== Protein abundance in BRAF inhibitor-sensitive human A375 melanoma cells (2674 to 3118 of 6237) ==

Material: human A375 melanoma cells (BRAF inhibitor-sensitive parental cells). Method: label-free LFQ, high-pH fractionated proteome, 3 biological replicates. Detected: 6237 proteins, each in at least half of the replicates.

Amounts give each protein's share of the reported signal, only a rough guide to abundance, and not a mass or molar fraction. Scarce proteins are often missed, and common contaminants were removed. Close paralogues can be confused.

FBXO22: 19 ppm; DUS3L: 19 ppm; TASOR: 19 ppm; COX20: 19 ppm; RUNX1: 19 ppm; MRPL17: 19 ppm; CNOT10: 19 ppm; SLC16A1: 19 ppm; GINS3: 19 ppm; RCL1: 19 ppm; CDC16: 19 ppm; LZTFL1: 19 ppm; KDM2A: 19 ppm; SARS2: 19 ppm; NFYC: 19 ppm; RBM6: 19 ppm; MCRIP1: 19 ppm; UFL1: 18 ppm; AGO2: 18 ppm; GOLPH3: 18 ppm; INPPL1: 18 ppm; EXOC3: 18 ppm; AKAP9: 18 ppm.
MIOS: 18 ppm; SPCS1: 18 ppm; PLP2: 18 ppm; VPS36: 18 ppm; CFAP20: 18 ppm; CNOT2: 18 ppm; TOP2A: 18 ppm; NT5DC2: 18 ppm; APOBEC3G: 18 ppm; SDF2: 18 ppm; SDAD1: 18 ppm; RIOK2: 18 ppm; TMEM70: 18 ppm; TACO1: 18 ppm; WDHD1: 18 ppm; CGGBP1: 18 ppm; ENSP00000323856_p.A398T: 18 ppm; ANKHD1: 18 ppm; AHCTF1: 18 ppm; FAM114A1: 18 ppm; ECHDC1: 18 ppm; POLR3F: 18 ppm; MRPL23: 18 ppm.
GID8: 18 ppm; IST1: 18 ppm; CCDC43: 18 ppm; TIMELESS: 18 ppm; WDR46: 18 ppm; LNPEP: 18 ppm; RCOR1: 18 ppm; TM9SF4: 18 ppm; PYM1: 18 ppm; DNM1: 18 ppm; WWTR1: 18 ppm; AKAP8: 18 ppm; TCAF2: 18 ppm; CSRP1: 18 ppm; DAD1: 18 ppm; ASAP2: 18 ppm; IL6ST: 18 ppm; UBR1: 18 ppm; OSTF1: 18 ppm; MVB12A: 18 ppm; C5orf22: 18 ppm; COX6C: 18 ppm; NDUFS4: 18 ppm.
RBMS1: 18 ppm; CENPF: 18 ppm; JMJD6: 18 ppm; MPHOSPH6: 18 ppm; SDHB: 18 ppm; DDX51: 18 ppm; HAX1: 18 ppm; COMMD4: 18 ppm; HERC4: 18 ppm; GTPBP10: 18 ppm; CHCHD3: 18 ppm; ABI2: 18 ppm; HTATIP2: 18 ppm; ARPP19: 17 ppm; RALB: 17 ppm; ANK3: 17 ppm; SEC14L2: 17 ppm; BABAM1: 17 ppm; TMX4: 17 ppm; MRPL19: 17 ppm; YAP1: 17 ppm; STRN4: 17 ppm; TMED4: 17 ppm.
CCDC6: 17 ppm; PMF1: 17 ppm; DUSP3: 17 ppm; MRPS18B: 17 ppm; POLR3D: 17 ppm; DPYD: 17 ppm; MICAL3: 17 ppm; HDHD5: 17 ppm; OTUD6B: 17 ppm; PLEKHA5: 17 ppm; CNOT3: 17 ppm; PURB: 17 ppm; COA3: 17 ppm; CRYBG1: 17 ppm; TAF6: 17 ppm; RBM28: 17 ppm; BRAT1: 17 ppm; LSM1: 17 ppm; RBM19: 17 ppm; PIGS: 17 ppm; ABT1: 17 ppm; DCAF7: 17 ppm; STAT5B: 17 ppm.
SH3GLB2: 17 ppm; ATP6V1H: 17 ppm; PTP4A2: 17 ppm; TTC9C: 17 ppm; COL4A2: 17 ppm; RAF1: 17 ppm; TBC1D13: 17 ppm; MAPRE3: 17 ppm; WASH3P/WASH2P/WASHC1/…: 17 ppm; FLOT1: 17 ppm; ARHGAP35: 17 ppm; HPF1: 17 ppm; EEFSEC: 17 ppm; SOX5: 17 ppm; RNGTT: 17 ppm; AFG2B: 17 ppm; PPIP5K2: 17 ppm; GTF3C3: 17 ppm; CDH13: 17 ppm; NUDT19: 17 ppm; PCYT2: 17 ppm; LOXL3: 17 ppm; PRRC2B: 17 ppm.
MAD1L1: 17 ppm; WDR44: 17 ppm; PPM1A: 17 ppm; DHX57: 17 ppm; CLEC16A: 17 ppm; NNMT: 17 ppm; RAD18: 17 ppm; CDK5RAP3: 17 ppm; ENSP00000227520_p.Q153H: 17 ppm; LUC7L: 17 ppm; CC2D1B: 17 ppm; TACC3: 17 ppm; UBE2E3: 17 ppm; PDXDC1: 17 ppm; UACA: 16 ppm; PYCR1: 16 ppm; LARS2: 16 ppm; MRPL38: 16 ppm; DDX10: 16 ppm; DDX31: 16 ppm; VAC14: 16 ppm; PAAF1: 16 ppm; VPS11: 16 ppm.
MRPL16: 16 ppm; HELLS: 16 ppm; NT5C: 16 ppm; EXOC1: 16 ppm; CYB5R1: 16 ppm; UBE2G2: 16 ppm; QTRT1: 16 ppm; MFN2: 16 ppm; SWAP70: 16 ppm; ACAA1: 16 ppm; SCPEP1: 16 ppm; FKBP11: 16 ppm; KIF22: 16 ppm; SH3BP1: 16 ppm; NDUFA11: 16 ppm; ECD: 16 ppm; MLKL: 16 ppm; GRIPAP1: 16 ppm; ADPGK: 16 ppm; ARL2BP: 16 ppm; MED27: 16 ppm; MYH14: 16 ppm; NDUFB4: 16 ppm.
KIF15: 16 ppm; ISG20: 16 ppm; EPN1: 16 ppm; MAZ: 16 ppm; CBFB: 16 ppm; HTATSF1: 16 ppm; ISY1: 16 ppm; SH3BGRL: 16 ppm; EPS8: 16 ppm; TRIO: 16 ppm; HSPA13: 16 ppm; PRPSAP1: 16 ppm; LRATD2: 16 ppm; ARHGAP18: 16 ppm; NECAP2: 16 ppm; TFAP4: 16 ppm; VPS26B: 16 ppm; ST3GAL4: 16 ppm; GOLM1: 16 ppm; PPIL3: 16 ppm; NAB2: 16 ppm; PODXL: 16 ppm; SNAP23: 16 ppm.
TBC1D23: 16 ppm; VPS13C: 16 ppm; NUB1: 16 ppm; SEC63: 16 ppm; WDR55: 16 ppm; ACADSB: 16 ppm; PPCS: 16 ppm; SPART: 16 ppm; SCLY: 16 ppm; NELFA: 16 ppm; POLR1E: 16 ppm; SPEN: 16 ppm; IL1A: 16 ppm; METTL3: 16 ppm; MSH3: 16 ppm; HBS1L: 16 ppm; CHMP5: 16 ppm; TBCC: 16 ppm; GPN1: 16 ppm; ESYT2: 16 ppm; TTC4: 15 ppm; CHML: 15 ppm; KRT8: 15 ppm.
ARHGEF18: 15 ppm; RBM4: 15 ppm; INTS13: 15 ppm; AIDA: 15 ppm; POSTN: 15 ppm; BRCA1: 15 ppm; EOGT: 15 ppm; LYRM7: 15 ppm; COMMD2: 15 ppm; GCLC: 15 ppm; NDUFB3: 15 ppm; SPOUT1: 15 ppm; TIA1: 15 ppm; GFM2: 15 ppm; OCRL: 15 ppm; ABI1: 15 ppm; KGD4: 15 ppm; DYNC1LI2: 15 ppm; DRG2: 15 ppm; GSDMD: 15 ppm; ACOX1: 15 ppm; ISG20L2: 15 ppm; POLR3B: 15 ppm.
MAGEA3: 15 ppm; IWS1: 15 ppm; ARFIP2: 15 ppm; SPG21: 15 ppm; TAB1: 15 ppm; STXBP3: 15 ppm; URB2: 15 ppm; CSRP2: 15 ppm; ENSP00000310966_p.D394N: 15 ppm; UBE2H: 15 ppm; CHTF18: 15 ppm; PTPN14: 15 ppm; TERF2: 15 ppm; GIT2: 15 ppm; RBPMS: 15 ppm; EHBP1L1: 15 ppm; MTCL2: 15 ppm; RBFOX2: 15 ppm; CTSS: 15 ppm; TMEM165: 15 ppm; RBBP5: 15 ppm; BAZ1B: 15 ppm; LAMTOR2: 15 ppm.
IFI35: 15 ppm; MNAT1: 15 ppm; CASK: 15 ppm; PTK2: 15 ppm; MRPL33: 15 ppm; TOLLIP: 15 ppm; MDP1: 15 ppm; PNKP: 15 ppm; PSMB9: 15 ppm; TRIM24: 15 ppm; USP47: 15 ppm; KTI12: 15 ppm; RPP40: 15 ppm; TAF10: 15 ppm; ARL6IP5: 15 ppm; ZNF24: 15 ppm; AK6: 15 ppm; NEDD1: 15 ppm; DOCK1: 15 ppm; SOAT1: 15 ppm; ADO: 15 ppm; ATAD3B: 15 ppm; SMTN: 15 ppm.
CHMP3: 15 ppm; ERC1: 14 ppm; PPP2R5E: 14 ppm; PRP4K: 14 ppm; TAF9: 14 ppm; TCAF1: 14 ppm; KIF20A: 14 ppm; RALGPS2: 14 ppm; POLR2G: 14 ppm; CCDC50: 14 ppm; HTT: 14 ppm; PIK3C3: 14 ppm; VPS25: 14 ppm; SSNA1: 14 ppm; COMMD10: 14 ppm; ERCC1: 14 ppm; FAM114A2: 14 ppm; DDX59: 14 ppm; FLRT3: 14 ppm; FMNL2: 14 ppm; CD9: 14 ppm; ZWILCH: 14 ppm; WAC: 14 ppm.
EHBP1: 14 ppm; GPAT3: 14 ppm; GMPPB: 14 ppm; PALM2AKAP2: 14 ppm; PIGT: 14 ppm; TFB1M: 14 ppm; MARK2: 14 ppm; YTHDC1: 14 ppm; INTS9: 14 ppm; TRAPPC12: 14 ppm; GET4: 14 ppm; ASF1A: 14 ppm; UTP3: 14 ppm; NUDT4: 14 ppm; SAP30BP: 14 ppm; CHEK1: 14 ppm; MSTO1: 14 ppm; FAHD1: 14 ppm; POLE3: 14 ppm, detected in 2 of 3; RBM7: 14 ppm; AKAP8L: 14 ppm; SPC24: 14 ppm; ASPSCR1: 14 ppm.
EDEM3: 14 ppm; CLEC3B: 14 ppm; MRPS6: 14 ppm; TBL2: 14 ppm; RTF2: 14 ppm; SMC5: 14 ppm; USP22: 14 ppm; HIGD1A: 14 ppm; ITGB5: 14 ppm; USP13: 14 ppm; ATM: 14 ppm; SFSWAP: 14 ppm; KIAA1217: 14 ppm; YEATS4: 14 ppm; SVIL: 14 ppm; IBA57: 14 ppm; TMCO1: 14 ppm; GULP1: 14 ppm; MED14: 14 ppm; NUP35: 14 ppm; DPF2: 13 ppm; SARM1: 13 ppm; EMC2: 13 ppm.
MBD3: 13 ppm; SEPTIN6: 13 ppm; SCAMP2: 13 ppm; CYB5A: 13 ppm; IKBKG: 13 ppm; GTPBP8: 13 ppm, detected in 2 of 3; RBM26: 13 ppm; NF1: 13 ppm; COMMD9: 13 ppm; SAMD1: 13 ppm; LLGL1: 13 ppm; MYADM: 13 ppm; TRMT11: 13 ppm; TLE4: 13 ppm; STAM2: 13 ppm; TMX1: 13 ppm; SETD3: 13 ppm; CCDC51: 13 ppm; COMMD8: 13 ppm; PPP4R3B: 13 ppm; Tumor protein D52 (H0YC42): 13 ppm; HDDC2: 13 ppm; DNAAF10: 13 ppm.
ERAL1: 13 ppm; CAMK2G: 13 ppm; APIP: 13 ppm; RNF214: 13 ppm; KNOP1: 13 ppm; ATP6V0A1: 13 ppm; STX5: 13 ppm; LPCAT2: 13 ppm; VPS26C: 13 ppm; CPNE8: 13 ppm; ACYP1: 13 ppm; OTUD7B: 13 ppm; RIOK1: 13 ppm; CHM: 13 ppm; NUDCD2: 13 ppm; ACP5: 13 ppm, detected in 2 of 3; LMCD1: 13 ppm; MRPL27: 13 ppm; USP8: 13 ppm; NBN: 13 ppm; ATP6AP1: 13 ppm; ZNF787: 13 ppm; COG1: 13 ppm.
ENSP00000470262_p.S52A: 13 ppm; VPS39: 13 ppm; RMDN3: 13 ppm; TACC1: 13 ppm; NUF2: 13 ppm; MKLN1: 13 ppm; INTS4: 13 ppm; MTMR6: 13 ppm; SMG1: 13 ppm; DMAC1: 13 ppm; APPL2: 13 ppm; POGLUT3: 13 ppm; SS18: 13 ppm; SLC25A12: 13 ppm; PSME3IP1: 13 ppm; NDUFS7: 13 ppm; RFK: 13 ppm; ROCK1: 13 ppm; MARK3: 13 ppm; AMOTL1: 13 ppm; GCC2: 13 ppm; ATP6V1G1/ATP6V1G2: 13 ppm, detected in 2 of 3; MRPS35: 13 ppm.
INTS11: 13 ppm; HSF1: 13 ppm; RHOG: 13 ppm; RAB12: 13 ppm; ARFGEF1: 13 ppm; CHRAC1: 13 ppm; SHOC2: 13 ppm; CTTNBP2NL: 13 ppm.